VAMP714, Vesicle-associated membrane protein 714 in Arabidopsis thaliana

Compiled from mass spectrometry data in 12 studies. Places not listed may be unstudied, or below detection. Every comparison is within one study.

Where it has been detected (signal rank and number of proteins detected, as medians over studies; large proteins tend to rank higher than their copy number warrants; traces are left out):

* seed — #1800 of 7800 (1 study)
* root — #2100 of 7100 (4 studies, 1400 to 4500)
* whole plant — #3100 of 7700 (2 studies, 1100 to 5000)
* shoot — #2800 of 5300 (2 studies, 1400 to 4200)
* seedling — #4000 of 6100 (1 study)

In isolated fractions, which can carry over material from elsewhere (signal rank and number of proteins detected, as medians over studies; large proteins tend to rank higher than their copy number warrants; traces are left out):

* root, plasma membrane — #660 of 4800 (1 study)
* cultured cells, clathrin-coated vesicles — #810 of 3400 (1 study)
* seed, polysomes — #1500 of 6400 (1 study)
* seed, monosomes — #1800 of 6300 (1 study)

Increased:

* seeds of Arabidopsis thaliana accession Cvi-0 vs seeds of Arabidopsis thaliana accession Col-0; Cvi-0 vs Col-0, imbibed seeds, monosomal fraction: 1.9× (n=3)
* seeds of Arabidopsis thaliana accession Cvi-0 vs seeds of Arabidopsis thaliana accession Col-0; Cvi-0 vs Col-0, imbibed seeds, polysomal fraction: 3.6× (n=3)
* seedlings of Arabidopsis thaliana Col-0; 150 mM NaCl for 2 days vs untreated, in Col-0: quantified only in Col-0 salt (n=3)
* Arabidopsis thaliana plants; carbon starvation vs control with carbon, in atg5 knockout: 1.5× (n=4)
* Arabidopsis thaliana plants; nitrogen starvation vs control with nitrogen, in atg7 knockout: 2.1× (n=4)
* Arabidopsis thaliana plants; nitrogen starvation vs control with nitrogen, in atg8 nine-gene mutant: 1.8× (n=4)